Mus musculus Ambra1 (Activating molecule in BECN1-regulated autophagy protein 1) [A2AH22]

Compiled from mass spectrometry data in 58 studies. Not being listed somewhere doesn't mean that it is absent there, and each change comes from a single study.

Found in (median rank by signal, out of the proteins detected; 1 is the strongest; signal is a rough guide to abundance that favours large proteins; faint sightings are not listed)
* activated CD4+ T cells: no. 1800 of 4600 (2 studies, 1400 to 2100)
* induced regulatory T cells: no. 1600 of 3800 (1 study)
* full-grown oocytes: no. 2300 of 4200 (1 study)
* spermatogonia: no. 3200 of 7300 (1 study)
* mini-oocytes: no. 3100 of 6000 (1 study)
* somites: no. 3500 of 7500 (1 study)
* ML-1 cells: no. 3400 of 7100 (1 study)
* activated splenocytes: no. 3000 of 5000 (1 study)
* cytotoxic T cells: no. 3500 of 6600 (1 study)
* muscle stem cells: no. 3600 of 6900 (1 study)
* embryo: no. 3300 of 5400 (2 studies, 2600 to 4000)
* posterior presomitic mesoderm: no. 3900 of 7400 (1 study)
* activated B cells: no. 4000 of 7800 (2 studies, 3600 to 4500)
* spinal cord macrophages: no. 4200 of 8400 (1 study)
* B cells: no. 3900 of 7000 (2 studies, 3400 to 4400)
* Th2 cells: no. 4100 of 7200 (2 studies, 3700 to 4500)
* gastruloids: no. 3600 of 5500 (1 study)
* MIN6 cells: no. 4700 of 8300 (1 study)
* head: no. 3900 of 5800 (1 study)
* microglia: no. 4400 of 7400 (1 study)
* embryonic stem cells: no. 4400 of 7200 (6 studies, 3400 to 5600)
* hepatoma cells: no. 4900 of 8600 (1 study)
* spermatocytes: no. 4500 of 7000 (1 study)
* embryonic fibroblasts: no. 4600 of 7300 (2 studies, 3200 to 6000)
* round spermatids: no. 4500 of 7000 (1 study)
* CD8+ T cells: no. 4500 of 6700 (3 studies, 3000 to 4900)
* NIH-3T3 cells: no. 4600 of 6800 (1 study)
* bone marrow inflammatory monocytes: no. 4600 of 6700 (1 study)
* anterior presomitic mesoderm: no. 4900 of 7500 (1 study)
* colon epithelial cells: no. 5100 of 7700 (1 study)
* T cells: no. 5000 of 7400 (1 study)
* B16-F10 cells: no. 5100 of 7400 (1 study)
* CD4+ T cells: no. 5100 of 7400 (3 studies, 4400 to 5200)
* ovary: no. 5400 of 7900 (1 study)
* IMG microglial cells: no. 5500 of 8300 (1 study)
* cortical neurons: no. 5600 of 8600 (1 study)
* liver: no. 6200 of 8900 (3 studies, 3700 to 7300)

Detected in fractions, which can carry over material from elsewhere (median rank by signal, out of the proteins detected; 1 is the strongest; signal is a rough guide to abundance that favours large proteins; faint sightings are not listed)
* bone marrow, cytoplasm: no. 900 of 7300 (1 study)

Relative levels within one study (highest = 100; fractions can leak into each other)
* sciatic nerve 100, dorsal root ganglion 5

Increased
* primary B cells from mouse lymph nodes, activated in culture | LPS + IL-4 stimulation vs naive | quantified only in LPS + IL-4 (n=3)
* primary B cells from mouse lymph nodes | activated vs naive | 2.2-fold (n=3)
* CD19+ B cells sorted from lymph nodes of adult C57BL/6 mice | LPS and IL-4 (24 h) vs naive | 1.6-fold (n=3)
* B cells purified from lymph nodes of adult C57BL/6 mice | anti-CD40 + IL-4 (40 h) vs naive | 4.6-fold (n=3)
* B cells purified from lymph nodes of adult C57BL/6 mice | anti-IgM (40 h) vs naive | 2.3-fold (n=3)
* B cells purified from lymph nodes of adult C57BL/6 mice | anti-IgM + anti-CD40 (40 h) vs naive | 3.6-fold (n=3)
* B cells purified from lymph nodes of adult C57BL/6 mice | anti-IgM + anti-CD40 + IL-4 (40 h) vs naive | 4.3-fold (n=3)
* B cells purified from lymph nodes of adult C57BL/6 mice | anti-IgM + IL-4 (40 h) vs naive | 5.9-fold (n=3)
* CD8+ T cells from wild-type mice | CD3/CD28 stimulation for 48 h vs not stimulated, Foxk1 knockout | 2-fold (n=4)
* immortalized mouse macrophages with CRISPR MARCKS knockout | LPS (24 h) vs untreated, in MARCKS knockout cells | quantified only in KO LPS 24 h (n=3)
* RAW264.7-Dox-Cas9 mouse macrophage cells with Cas9 induced by doxycycline | Psmb7 knockout vs ROSA control knockout, both stimulated with LPS | 1.6-fold (n=3)
* sorted male germ cells from mouse testis | early pachytene vs zygotene spermatocytes | 1.7-fold (n=3)

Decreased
* primary B cells from mouse lymph nodes | MYCi361 vs untreated, both activated | 1.6-fold (n=3)
* in vitro activated cytotoxic T lymphocytes from mouse, maintained in IL-2 | cycloheximide vs none, during 4.5 h anti-CD3 restimulation, wild type | 1.7-fold (n=4)
* cultured primary mouse mast cells | IgE and IL-4 vs untreated | 2-fold (n=4)
* cultured primary mouse mast cells | IL-4 and IL-33 vs untreated | 1.6-fold (n=4)
* cultured primary mouse mast cells | IgE, IL-4 and IL-33 vs untreated | 1.9-fold (n=4)

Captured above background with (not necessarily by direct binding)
* anti-FLAG pull-downs from Eif4a2-knockout mouse embryonic stem cells | FLAG-Eif4a2 PTC pull-down vs empty FLAG vector | quantified only in Eif4a2 PTC (n=3)
* streptavidin pull-downs from prostate of mice | Avi-PLEKHS1 pull-down vs untagged control pull-down, Pten wild type | 2.5-fold (n=2)

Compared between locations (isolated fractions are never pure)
* mouse neural stem cells | nucleus vs cytosol | 4-fold lower (n=4)
* Mus musculus T-cell blasts | TIS vs parental cell lysate | 7.4-fold higher (n=3)

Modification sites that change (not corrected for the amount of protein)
* S1206 phosphorylation (A2AH22): mouse Ba/F3 pro-B cells expressing JAK2 | JAK2 V617F vs wild-type JAK2, both untreated | 1.7-fold lower (n=4)
* S388 phosphorylation (A2AH22): hearts of 15-week-old male FVB mice | ErbB2 knock-in with ERRα knockout vs wild type | quantified only in Wild type (n=5)
* S641 phosphorylation (A2AH22): mouse embryonic stem cells grown in SILAC medium | etoposide (0.5 µM, 4 h) vs untreated | 5.1-fold higher (n=2)